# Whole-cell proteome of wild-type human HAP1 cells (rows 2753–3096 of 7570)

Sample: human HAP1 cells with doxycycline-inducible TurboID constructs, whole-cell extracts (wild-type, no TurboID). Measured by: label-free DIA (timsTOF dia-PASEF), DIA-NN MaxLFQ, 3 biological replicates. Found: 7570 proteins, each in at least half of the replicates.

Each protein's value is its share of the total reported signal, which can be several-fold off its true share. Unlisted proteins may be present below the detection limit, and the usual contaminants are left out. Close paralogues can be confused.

| Gene name | Protein | Share (ppm) |
| --- | --- | --- |
| CD47 | Leukocyte surface antigen CD47 | 56 |
| YLPM1 | YLP motif-containing protein 1 | 56 |
| DLG1 | Disks large homolog 1 | 56 |
| ANKRD17 | Ankyrin repeat domain-containing protein 17 | 56 |
| MAP1S | Microtubule-associated protein 1S | 56 |
| SMAD4 | Mothers against decapentaplegic homolog 4 | 56 |
| RDH11 | Retinol dehydrogenase 11 | 56 |
| ORC5 | Origin recognition complex subunit 5 | 56 |
| SERF2 | Small EDRK-rich factor 2 | 56 |
| FASTKD5 | FAST kinase domain-containing protein 5, mitochondrial | 56 |
| CACHD1 | VWFA and cache domain-containing protein 1 | 56 |
| CPSF4 | Cleavage and polyadenylation specificity factor subunit 4 | 56 |
| PDIA5 | Protein disulfide-isomerase A5 | 56 |
| CCND3 | G1/S-specific cyclin-D3 | 56 |
| RTF1 | RNA polymerase-associated protein RTF1 homolog | 56 |
| APC | Adenomatous polyposis coli protein | 56 |
| DHCR24 | Delta(24)-sterol reductase | 56 |
| GALK1 | Galactokinase | 56 |
| SUPV3L1 | ATP-dependent RNA helicase SUPV3L1, mitochondrial | 56 |
| MFAP1 | Microfibrillar-associated protein 1 | 56 |
| NAAA | N-acylethanolamine-hydrolyzing acid amidase | 56 |
| DSG2 | Desmoglein-2 | 56 |
| RNF113A | E3 ubiquitin-protein ligase RNF113A | 56 |
| PLBD2 | Putative phospholipase B-like 2 | 56 |
| CUX1 | Homeobox protein cut-like 1 | 56 |
| TIA1 | Cytotoxic granule associated RNA binding protein TIA1 | 56 |
| MED15 | Mediator of RNA polymerase II transcription subunit 15 | 56 |
| MRPS26 | Small ribosomal subunit protein mS26 | 56 |
| CDC23 | Cell division cycle protein 23 homolog | 56 |
| MNAT1 | CDK-activating kinase assembly factor MAT1 | 56 |
| ISCU | Iron-sulfur cluster assembly enzyme ISCU | 56 |
| GATAD2B | Transcriptional repressor p66-beta | 56 |
| COASY | Bifunctional coenzyme A synthase | 56 |
| NFATC2IP | NFATC2-interacting protein | 56 |
| IRF2BPL | Probable E3 ubiquitin-protein ligase IRF2BPL | 56 |
| STXBP3 | Syntaxin-binding protein 3 | 56 |
| SHCBP1 | SHC SH2 domain-binding protein 1 | 55 |
| SPTBN2 | Spectrin beta chain, non-erythrocytic 2 | 55 |
| ARMCX3 | Armadillo repeat-containing X-linked protein 3 | 55 |
| PTPRF | Receptor-type tyrosine-protein phosphatase F | 55 |
| BAZ1A | Bromodomain adjacent to zinc finger domain protein 1A | 55 |
| MAP3K2 | Mitogen-activated protein kinase kinase kinase 2 | 55 |
| PREPL | Prolyl endopeptidase-like | 55 |
| COMMD3 | COMM domain-containing protein 3 | 55 |
| GPN1 | GPN-loop GTPase 1 | 55 |
| GLS | Glutaminase kidney isoform, mitochondrial | 55 |
| RABEP2 | Rab GTPase-binding effector protein 2 | 55 |
| DHX35 | Probable ATP-dependent RNA helicase DHX35 | 55 |
| ELP3 | Elongator complex protein 3 | 55 |
| KNOP1 | Lysine-rich nucleolar protein 1 | 55 |
| YES1 | Tyrosine-protein kinase Yes | 55 |
| ZC3H14 | Zinc finger CCCH domain-containing protein 14 | 55 |
| GOSR1 | Golgi SNAP receptor complex member 1 | 55 |
| CCND2 | G1/S-specific cyclin-D2 | 55 |
| ARAP1 | Arf-GAP with Rho-GAP domain, ANK repeat and PH domain-containing protein 1 | 55 |
| PLCB3 | 1-phosphatidylinositol 4,5-bisphosphate phosphodiesterase beta-3 | 55 |
| UNC119B | Protein unc-119 homolog B | 55 |
| LANCL2 | LanC-like protein 2 | 55 |
| INTS4 | Integrator complex subunit 4 | 55 |
| NDUFS5 | NADH dehydrogenase [ubiquinone] iron-sulfur protein 5 | 55 |
| LRRFIP2 | Leucine-rich repeat flightless-interacting protein 2 | 55 |
| KYAT3 | Kynurenine--oxoglutarate transaminase 3 | 55 |
| GTF2E1 | General transcription factor IIE subunit 1 | 55 |
| ATG3 | Ubiquitin-like-conjugating enzyme ATG3 | 55 |
| RIOK2 | Serine/threonine-protein kinase RIO2 | 55 |
| STARD7 | StAR-related lipid transfer protein 7, mitochondrial | 54 |
| OSTF1 | Osteoclast-stimulating factor 1 | 54 |
| METTL5 | rRNA N(6)-adenosine-methyltransferase METTL5 | 54 |
| AIDA | Axin interactor, dorsalization-associated protein | 54 |
| TRNT1 | CCA tRNA nucleotidyltransferase 1, mitochondrial | 54 |
| TRPS1 | Zinc finger transcription factor Trps1 | 54 |
| P4HA1 | Prolyl 4-hydroxylase subunit alpha-1 | 54 |
| GMPPB | Mannose-1-phosphate guanylyltransferase catalytic subunit beta | 54 |
| DBR1 | Lariat debranching enzyme | 54 |
| PHLPP2 | PH domain leucine-rich repeat-containing protein phosphatase 2 | 54 |
| HIGD1A | HIG1 domain family member 1A, mitochondrial | 54 |
| CCDC50 | Coiled-coil domain-containing protein 50 | 54 |
| CDC34 | Ubiquitin-conjugating enzyme E2 R1 | 54 |
| TES | Testin | 54 |
| ACAD9 | Complex I assembly factor ACAD9, mitochondrial | 54 |
| TMA16 | Translation machinery-associated protein 16 | 54 |
| COA6 | Cytochrome c oxidase assembly factor 6 homolog | 54 |
| LAMB1 | Laminin subunit beta-1 | 54 |
| REXO4 | RNA exonuclease 4 | 54 |
| CDH6 | Cadherin-6 | 54 |
| PTCD3 | Small ribosomal subunit protein mS39 | 54 |
| USP8 | Ubiquitin carboxyl-terminal hydrolase 8 | 54 |
| WBP2 | WW domain-binding protein 2 | 54 |
| STX6 | Syntaxin-6 | 54 |
| GBA1 | Lysosomal acid glucosylceramidase | 54 |
| PTPN23 | Tyrosine-protein phosphatase non-receptor type 23 | 54 |
| TRUB1 | Pseudouridylate synthase TRUB1 | 54 |
| CDK11B | Cyclin-dependent kinase 11B | 54 |
| EHMT2 | Histone-lysine N-methyltransferase EHMT2 | 54 |
| SPG21 | Maspardin | 54 |
| PAXX | Protein PAXX | 54 |
| FLOT2 | Flotillin-2 | 54 |
| POU5F1 | POU domain, class 5, transcription factor 1 | 54 |
| SCML2 | Sex comb on midleg-like protein 2 | 54 |
| KCMF1 | E3 ubiquitin-protein ligase KCMF1 | 54 |
| ROCK1 | Rho-associated protein kinase 1 | 54 |
| APLP2 | Amyloid beta precursor like protein 2 | 54 |
| NEU1 | Sialidase-1 | 54 |
| SPAG9 | C-Jun-amino-terminal kinase-interacting protein 4 | 54 |
| WASHC4 | WASH complex subunit 4 | 54 |
| DOCK7 | Dedicator of cytokinesis protein 7 | 54 |
| FUCA1 | Tissue alpha-L-fucosidase | 53 |
| PDRG1 | p53 and DNA damage-regulated protein 1 | 53 |
| TEX10 | Testis-expressed protein 10 | 53 |
| SCRIB | Protein scribble homolog | 53 |
| GSN | Gelsolin | 53 |
| PDCL | Phosducin-like protein | 53 |
| MED23 | Mediator of RNA polymerase II transcription subunit 23 | 53 |
| SMAP1 | Stromal membrane-associated protein 1 | 53 |
| CWC22 | Pre-mRNA-splicing factor CWC22 homolog | 53 |
| MRPL54 | Large ribosomal subunit protein mL54 | 53 |
| PDZD11 | PDZ domain-containing protein 11 | 53 |
| USP47 | Ubiquitin carboxyl-terminal hydrolase 47 | 53 |
| CCDC43 | Coiled-coil domain-containing protein 43 | 53 |
| FAM83D | Protein FAM83D | 53 |
| MED18 | Mediator of RNA polymerase II transcription subunit 18 | 53 |
| RNF181 | E3 ubiquitin-protein ligase RNF181 | 53 |
| CHM | Rab proteins geranylgeranyltransferase component A 1 | 53 |
| PHKB | Phosphorylase b kinase regulatory subunit beta | 53 |
| ZWILCH | Protein zwilch homolog | 53 |
| MSTO1 | Protein misato homolog 1 | 53 |
| NDUFV1 | NADH dehydrogenase [ubiquinone] flavoprotein 1, mitochondrial | 53 |
| PYCR2 | Pyrroline-5-carboxylate reductase 2 | 53 |
| DIP2B | Disco-interacting protein 2 homolog B | 53 |
| KGD4 | Alpha-ketoglutarate dehydrogenase component 4 | 53 |
| TRIAP1 | TP53-regulated inhibitor of apoptosis 1 | 53 |
| CPD | Carboxypeptidase D | 53 |
| PTK2 | Focal adhesion kinase 1 | 53 |
| CIAO2A | Cytosolic iron-sulfur assembly component 2A | 53 |
| MRPS10 | Small ribosomal subunit protein uS10m | 53 |
| DTD1 | D-aminoacyl-tRNA deacylase 1 | 53 |
| ERC1 | ELKS/Rab6-interacting/CAST family member 1 | 53 |
| BAG4 | BAG family molecular chaperone regulator 4 | 53 |
| SYF2 | Pre-mRNA-splicing factor SYF2 | 53 |
| STT3B | Dolichyl-diphosphooligosaccharide--protein glycosyltransferase subunit STT3B | 53 |
| ABHD14B | Putative protein-lysine deacylase ABHD14B | 53 |
| TIMM23 | Mitochondrial import inner membrane translocase subunit Tim23 | 53 |
| GPN3 | GPN-loop GTPase 3 | 53 |
| NOPCHAP1 | NOP protein chaperone 1 | 53 |
| HSDL1 | Inactive hydroxysteroid dehydrogenase-like protein 1 | 52 |
| CLPTM1 | Putative lipid scramblase CLPTM1 | 52 |
| RTL8A | Retrotransposon Gag-like protein 8A | 52 |
| NUDT4B | Diphosphoinositol polyphosphate phosphohydrolase NUDT4B | 52 |
| ARID1B | AT-rich interactive domain-containing protein 1B | 52 |
| DCAF13 | DDB1- and CUL4-associated factor 13 | 52 |
| APOE | Apolipoprotein E | 52 |
| ECD | Protein ecdysoneless homolog | 52 |
| PARG | Poly(ADP-ribose) glycohydrolase | 52 |
| EPS15 | Epidermal growth factor receptor substrate 15 | 52 |
| DIDO1 | Death-inducer obliterator 1 | 52 |
| NECAP1 | Adaptin ear-binding coat-associated protein 1 | 52 |
| TMEM192 | Transmembrane protein 192 | 52 |
| PHF23 | PHD finger protein 23 | 52 |
| MOGS | Mannosyl-oligosaccharide glucosidase | 52 |
| ZNF593 | Zinc finger protein 593 | 52 |
| ATG2B | Autophagy-related protein 2 homolog B | 52 |
| CORO2A | Coronin-2A | 52 |
| UPF2 | Regulator of nonsense transcripts 2 | 52 |
| PRR36 | Proline-rich protein 36 | 52 |
| CD59 | CD59 glycoprotein | 52 |
| LRBA | Lipopolysaccharide-responsive and beige-like anchor protein | 52 |
| PCM1 | Pericentriolar material 1 protein | 52 |
| SNX27 | Sorting nexin-27 | 52 |
| HS1BP3 | HCLS1-binding protein 3 | 52 |
| PCYT2 | Ethanolamine-phosphate cytidylyltransferase | 52 |
| CIT | Citron Rho-interacting kinase | 52 |
| NUDT16L1 | Tudor-interacting repair regulator protein | 51 |
| FAM120A | Constitutive coactivator of PPAR-gamma-like protein 1 | 51 |
| DPM1 | Dolichol-phosphate mannosyltransferase subunit 1 | 51 |
| FKBP15 | FK506-binding protein 15 | 51 |
| MRPL44 | Large ribosomal subunit protein mL44 | 51 |
| PEX6 | Peroxisomal ATPase PEX6 | 51 |
| PKLR | Pyruvate kinase PKLR | 51 |
| CHEK2 | Serine/threonine-protein kinase Chk2 | 51 |
| ZCRB1 | Zinc finger CCHC-type and RNA-binding motif-containing protein 1 | 51 |
| GSTZ1 | Maleylacetoacetate isomerase | 51 |
| HSD17B7 | 3-keto-steroid reductase/17-beta-hydroxysteroid dehydrogenase 7 | 51 |
| RCL1 | RNA 3'-terminal phosphate cyclase-like protein | 51 |
| PCDH18 | Protocadherin-18 | 51 |
| SSNA1 | Microtubule nucleation factor SSNA1 | 51 |
| TARBP2 | RISC-loading complex subunit TARBP2 | 51 |
| TFB1M | Dimethyladenosine transferase 1, mitochondrial | 51 |
| MON2 | Protein MON2 homolog | 51 |
| KIF15 | Kinesin-like protein KIF15 | 51 |
| KIF3A | Kinesin-like protein KIF3A | 51 |
| RCN3 | Reticulocalbin-3 | 51 |
| FHL2 | Four and a half LIM domains protein 2 | 51 |
| NGDN | Neuroguidin | 51 |
| GAN | Gigaxonin | 51 |
| INTS13 | Integrator complex subunit 13 | 51 |
| RABGAP1 | Rab GTPase-activating protein 1 | 51 |
| CCDC88A | Girdin | 51 |
| TMEM11 | Transmembrane protein 11, mitochondrial | 51 |
| DCTD | Deoxycytidylate deaminase | 51 |
| MMUT | Methylmalonyl-CoA mutase, mitochondrial | 51 |
| LACTB2 | Endoribonuclease LACTB2 | 51 |
| HMOX1 | Heme oxygenase 1 | 51 |
| SLC7A1 | High affinity cationic amino acid transporter 1 | 51 |
| TTC5 | Tetratricopeptide repeat protein 5 | 51 |
| RIMOC1 | RAB7A-interacting MON1-CCZ1 complex subunit 1 | 51 |
| UBE4B | Ubiquitin conjugation factor E4 B | 51 |
| SPR | Sepiapterin reductase | 51 |
| RBM27 | RNA-binding protein 27 | 50 |
| BRCC3 | Lys-63-specific deubiquitinase BRCC36 | 50 |
| MPHOSPH8 | M-phase phosphoprotein 8 | 50 |
| WDR26 | WD repeat-containing protein 26 | 50 |
| KEAP1 | Kelch-like ECH-associated protein 1 | 50 |
| VPS33A | Vacuolar protein sorting-associated protein 33A | 50 |
| PANK4 | 4'-phosphopantetheine phosphatase | 50 |
| ECT2 | Protein ECT2 | 50 |
| TOX4 | TOX high mobility group box family member 4 | 50 |
| MED4 | Mediator of RNA polymerase II transcription subunit 4 | 50 |
| RNASEH2A | Ribonuclease H2 subunit A | 50 |
| FAR1 | Fatty acyl-CoA reductase 1 | 50 |
| COA7 | Cytochrome c oxidase assembly factor 7 | 50 |
| MVK | Mevalonate kinase | 50 |
| WDR70 | WD repeat-containing protein 70 | 50 |
| BCL2L1 | Bcl-2-like protein 1 | 50 |
| RNF114 | E3 ubiquitin-protein ligase RNF114 | 50 |
| HYCC1 | Hyccin | 50 |
| ATXN7L3B | Ataxin-7-like protein 3B | 50 |
| MED27 | Mediator of RNA polymerase II transcription subunit 27 | 50 |
| WDR6 | tRNA (34-2'-O)-methyltransferase regulator WDR6 | 50 |
| GNA11 | Guanine nucleotide-binding protein subunit alpha-11 | 50 |
| CDK6 | Cyclin-dependent kinase 6 | 50 |
| ACSL1 | Long-chain-fatty-acid--CoA ligase 1 | 50 |
| TM7SF3 | Transmembrane 7 superfamily member 3 | 50 |
| RBM6 | RNA-binding protein 6 | 50 |
| MTFR2 | Mitochondrial fission regulator 2 | 50 |
| ARF6 | ADP-ribosylation factor 6 | 50 |
| AFG2A | ATPase family gene 2 protein homolog A | 50 |
| EFNB1 | Ephrin-B1 | 50 |
| ORC3 | Origin recognition complex subunit 3 | 50 |
| HOOK3 | Protein Hook homolog 3 | 50 |
| CSTF2T | Cleavage stimulation factor subunit 2 tau variant | 50 |
| AMD1 | S-adenosylmethionine decarboxylase proenzyme | 50 |
| ZNF638 | Zinc finger protein 638 | 50 |
| PIK3CA | Phosphatidylinositol 4,5-bisphosphate 3-kinase catalytic subunit alpha isoform | 50 |
| FDX1 | Adrenodoxin, mitochondrial | 50 |
| LSM14A | Protein LSM14 homolog A | 50 |
| UBL7 | Ubiquitin-like protein 7 | 50 |
| TRAPPC2L | Trafficking protein particle complex subunit 2-like protein | 49 |
| SLAIN2 | SLAIN motif-containing protein 2 | 49 |
| CNOT7 | CCR4-NOT transcription complex subunit 7 | 49 |
| GLTP | Glycolipid transfer protein | 49 |
| NCLN | BOS complex subunit NCLN | 49 |
| RBM26 | RNA-binding protein 26 | 49 |
| RNF126 | E3 ubiquitin-protein ligase RNF126 | 49 |
| UBQLN4 | Ubiquilin-4 | 49 |
| RPIA | Ribose-5-phosphate isomerase | 49 |
| IKBIP | Inhibitor of nuclear factor kappa-B kinase-interacting protein | 49 |
| FGFR1 | Fibroblast growth factor receptor 1 | 49 |
| WASHC3 | WASH complex subunit 3 | 49 |
| NCAPG2 | Condensin-2 complex subunit G2 | 49 |
| CD70 | CD70 antigen | 49 |
| DNAJB4 | DnaJ homolog subfamily B member 4 | 49 |
| NUDCD3 | NudC domain-containing protein 3 | 49 |
| SHPK | Sedoheptulokinase | 49 |
| GPS2 | G protein pathway suppressor 2 | 49 |
| THEM6 | Protein THEM6 | 49 |
| TMED4 | Transmembrane emp24 domain-containing protein 4 | 49 |
| IVD | Isovaleryl-CoA dehydrogenase, mitochondrial | 49 |
| WASHC5 | WASH complex subunit 5 | 49 |
| C1D | Nuclear nucleic acid-binding protein C1D | 49 |
| SCD | Stearoyl-CoA desaturase | 49 |
| DNAJC13 | DnaJ homolog subfamily C member 13 | 49 |
| QSOX2 | Sulfhydryl oxidase 2 | 49 |
| ACP2 | Lysosomal acid phosphatase | 49 |
| TOE1 | Target of EGR1 protein 1 | 49 |
| MAD1L1 | Mitotic spindle assembly checkpoint protein MAD1 | 49 |
| C9orf78 | Splicing factor C9orf78 | 49 |
| WASF1 | Actin-binding protein WASF1 | 49 |
| LIN7A | Protein lin-7 homolog A | 49 |
| COX19 | Cytochrome c oxidase assembly protein COX19 | 49 |
| PITRM1 | Presequence protease, mitochondrial | 49 |
| TOM1 | Target of Myb1 membrane trafficking protein | 49 |
| SKIC2 | Superkiller complex protein 2 | 49 |
| RFC1 | Replication factor C subunit 1 | 49 |
| MRPS5 | Small ribosomal subunit protein uS5m | 49 |
| BRAT1 | Integrator complex assembly factor BRAT1 | 49 |
| RPP25L | Ribonuclease P protein subunit p25-like protein | 49 |
| EXOC2 | Exocyst complex component 2 | 49 |
| MED29 | Mediator of RNA polymerase II transcription subunit 29 | 49 |
| MRPS2 | Small ribosomal subunit protein uS2m | 49 |
| ERAL1 | GTPase Era, mitochondrial | 49 |
| NIBAN2 | Protein Niban 2 | 48 |
| STK4 | Serine/threonine-protein kinase 4 | 48 |
| PRRC2A | Protein PRRC2A | 48 |
| UBAC1 | Ubiquitin-associated domain-containing protein 1 | 48 |
| DNPH1 | 5-hydroxymethyl-dUMP N-hydrolase | 48 |
| ARHGAP35 | Rho GTPase-activating protein 35 | 48 |
| POLR2G | DNA-directed RNA polymerase II subunit RPB7 | 48 |
| SPAG7 | Sperm-associated antigen 7 | 48 |
| FBXO2 | F-box only protein 2 | 48 |
| CHKA | Choline kinase alpha | 48 |
| ITCH | E3 ubiquitin-protein ligase Itchy homolog | 48 |
| NOL8 | Nucleolar protein 8 | 48 |
| FKBP11 | Peptidyl-prolyl cis-trans isomerase FKBP11 | 48 |
| YME1L1 | ATP-dependent zinc metalloprotease YME1L1 | 48 |
| UBE4A | Ubiquitin conjugation factor E4 A | 48 |
| LIMD1 | LIM domain-containing protein 1 | 48 |
| PAPOLG | Poly(A) polymerase gamma | 48 |
| POLR3A | DNA-directed RNA polymerase III subunit RPC1 | 48 |
| PRTFDC1 | Phosphoribosyltransferase domain-containing protein 1 | 48 |
| KNTC1 | Kinetochore-associated protein 1 | 48 |
| WDR73 | Integrator complex assembly factor WDR73 | 48 |
| CASP8 | Caspase-8 | 48 |
| CEP41 | Centrosomal protein of 41 kDa | 48 |
| CHMP7 | Charged multivesicular body protein 7 | 48 |
| RBPMS | RNA-binding protein with multiple splicing | 48 |
| ACADSB | Short/branched chain specific acyl-CoA dehydrogenase, mitochondrial | 48 |
| TMEM70 | Transmembrane protein 70, mitochondrial | 48 |
| DDX52 | Probable ATP-dependent RNA helicase DDX52 | 48 |
| KAT7 | Histone acetyltransferase KAT7 | 48 |
| TRMT1L | tRNA (guanine(27)-N(2))-dimethyltransferase | 48 |
| ATM | Serine-protein kinase ATM | 48 |
| NRAS | GTPase NRas | 48 |
| MLLT1 | Protein ENL | 48 |
| IFIT5 | Interferon-induced protein with tetratricopeptide repeats 5 | 48 |
| RANBP9 | Ran-binding protein 9 | 48 |
| GPD2 | Glycerol-3-phosphate dehydrogenase, mitochondrial | 48 |
| ANAPC1 | Anaphase-promoting complex subunit 1 | 48 |
| RPP30 | Ribonuclease P protein subunit p30 | 48 |
| UBE2A | Ubiquitin-conjugating enzyme E2 A | 48 |
| ALAS1 | 5-aminolevulinate synthase, non-specific, mitochondrial | 47 |
| PYCR3 | Pyrroline-5-carboxylate reductase 3 | 47 |
| HMGA2 | High mobility group protein HMGI-C | 47 |
| CDC40 | Pre-mRNA-processing factor 17 | 47 |
| ISOC2 | Isochorismatase domain-containing protein 2 | 47 |
| MAIP1 | m-AAA protease-interacting protein 1, mitochondrial | 47 |
| RBM19 | Probable RNA-binding protein 19 | 47 |
| PRCC | Proline-rich protein PRCC | 47 |
| SMIM20 | Small integral membrane protein 20 | 47 |
| PLIN2 | Perilipin-2 | 47 |
| BRK1 | Protein BRICK1 | 47 |
| NDUFA11 | NADH dehydrogenase [ubiquinone] 1 alpha subcomplex subunit 11 | 47 |
| LRCH2 | Leucine-rich repeat and calponin homology domain-containing protein 2 | 47 |
| C5orf22 | UPF0489 protein C5orf22 | 47 |
| RBM34 | RNA-binding protein 34 | 47 |